**Mus musculus Cortactin-binding protein 2 (Cttnbp2)**

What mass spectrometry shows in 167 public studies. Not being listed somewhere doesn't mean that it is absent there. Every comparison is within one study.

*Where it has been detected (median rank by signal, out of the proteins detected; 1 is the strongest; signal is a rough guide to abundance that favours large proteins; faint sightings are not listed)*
primary neurons	#660 of 9200 (1 study)
glomeruli	#1000 of 9700 (1 study)
dentate gyrus	#690 of 3800 (2 studies, 580 to 790)
femur	#1100 of 6200 (1 study)
prefrontal cortex	#1100 of 5600 (4 studies, 910 to 1200)
forearm bone	#1200 of 6400 (1 study)
pelvis	#1200 of 6100 (1 study)
frontal cortex	#1200 of 5400 (2 studies, 780 to 1600)
corpus callosum	#1200 of 5100 (2 studies, 680 to 1700)
thalamus	#1600 of 8800 (1 study)
cardiomyocytes	#510 of 910 (1 study)
striatum	#1200 of 5100 (9 studies, middle half 1100 to 1400)
olfactory bulb	#1000 of 3600 (3 studies, 740 to 1700)
calvaria	#1300 of 4600 (1 study)
hippocampus	#1200 of 4300 (40 studies, middle half 1000 to 1500)
cerebral cortex	#1300 of 4500 (15 studies, middle half 1100 to 1500)
nucleus accumbens	#1500 of 5400 (1 study)
hippocampal neurons	#1800 of 7300 (2 studies, 1700 to 2000)
cortical GFP-negative cells	#1400 of 3900 (2 studies, 730 to 2000)
brain	#1500 of 5100 (39 studies, middle half 1100 to 2000)
cultured hippocampal neurons	#1500 of 4400 (1 study)
cortical neurons (Mus musculus with West Nile virus)	#1700 of 4800 (1 study)
cortical neurons	#1700 of 5200 (8 studies, middle half 1400 to 2400)
forebrain	#1700 of 4700 (2 studies, 900 to 2400)
cerebellum	#1800 of 5500 (9 studies, middle half 1500 to 2200)
podocytes	#1500 of 3500 (1 study)
cortex	#1800 of 5400 (2 studies, 750 to 2900)
Purkinje cells	#1400 of 2600 (1 study)
midbrain	#2100 of 5100 (1 study)
hippocampal CA pyramidal cell layer	#1900 of 3800 (1 study)
medial prefrontal cortex	#1600 of 2400 (1 study)
hypothalamus	#2700 of 6200 (6 studies, 1900 to 3500)
dentate gyrus granule cell layer	#2100 of 3700 (1 study)
embryonic cerebral cortex	#2700 of 6200 (2 studies, 2500 to 2900)
kidney glomerulus	#3300 of 8800 (1 study)
mixed forebrain culture	#2000 of 3300 (1 study)
glomerulus	#2800 of 6300 (3 studies, 2400 to 3800)
retina	#2900 of 6700 (4 studies, 1800 to 3600)
cortico-hippocampal neurons	#2300 of 3800 (1 study)
hippocampal graft (Homo sapiens with Mus musculus)	#3300 of 7600 (1 study)
spinal cord stem cell cultures	#2900 of 4900 (1 study)
forebrain excitatory neurons	#2900 of 4700 (1 study)
neocortex	#3500 of 5100 (1 study)
pancreatic islets	#4900 of 8500 (2 studies, 4000 to 5800)
MIN6 cells	#5300 of 8300 (1 study)

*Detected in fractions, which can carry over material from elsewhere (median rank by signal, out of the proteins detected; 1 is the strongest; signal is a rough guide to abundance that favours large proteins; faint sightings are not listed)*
brain, RNA-bound proteins (XRNAX)	#83 of 670 (1 study)
cerebral cortex, synaptoneurosomes	#390 of 8600 (1 study)
hippocampus, FACS-sorted mossy fiber synaptosomes	#660 of 2400 (1 study)
brain, synaptoneurosomes	#940 of 4300 (1 study)
hippocampus, synaptosomes	#1000 of 4900 (4 studies, 580 to 2000)
hippocampus, cytosol	#1700 of 7800 (1 study)
striatum, synaptosomes	#1800 of 7800 (1 study)
cerebral cortex, synaptosomes	#1600 of 6400 (2 studies, 1100 to 2100)
cerebral cortex, cytosol	#2400 of 8200 (1 study)

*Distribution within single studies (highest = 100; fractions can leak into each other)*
podocytes 100
brain 100, kidney 28, liver 22
brain 100, liver 26, kidney 24
brain 100, spleen 14, large intestine 13, lung 13
hippocampus 100, frontal cortex 69, olfactory bulb 61, septum 55, down to tectum 34

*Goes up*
brain of C57BL/6J mice | 4 weeks vs 1 week of age | 2x (n=9)
kidney of C57BL/6J mice | 4 weeks vs 1 week of age | 1.8x (n=10)
allograft tumors of mouse melanoma cells grown in C57BL/6 mice | Ndufs4 knockout vs non-targeting control | 2.7x (n=4)
neocortex lysate of CD-1 mice | E15.5 vs E14 | 2.2x (n=3)

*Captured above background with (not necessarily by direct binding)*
anti-PKA phospho-substrate (RRXS/T) pull-downs from wild-type mouse brain | PKA phospho-substrate antibody pull-down vs IgG control | quantified only in PKA substrate IP (n=4)
anti-AP-2 alpha and control IgG immunoprecipitates from cerebellum of 8-week-old wild-type mice | AP-2 alpha immunoprecipitation vs control IgG immunoprecipitation | quantified only in AP-2 alpha IP (n=4)

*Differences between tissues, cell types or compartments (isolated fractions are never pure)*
Mus musculus | isolated brain endothelial cells vs full brain tissue | 39x lower (n=4)
Mus musculus synaptic membranes | cerebellum vs hippocampus, males | 2.9x lower (n=4)
Mus musculus | dorsal spinal cord vs dorsal root ganglia | 1.8x higher (n=6)
Mus musculus | kidney vs brain | 3.6x lower (n=2)
Mus musculus | kidney vs brain | 4.2x lower (n=2)
Mus musculus | liver vs brain | 4.5x lower (n=2)
Mus musculus | liver vs brain | 3.9x lower (n=2)

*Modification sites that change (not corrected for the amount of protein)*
S279 phosphorylation (B9EJA2): cultured hippocampal neurons from mouse embryos (DIV21) | high KCl (56 mM, 5 min) vs low KCl (5.6 mM, 5 min) | 1.9x lower (n=4)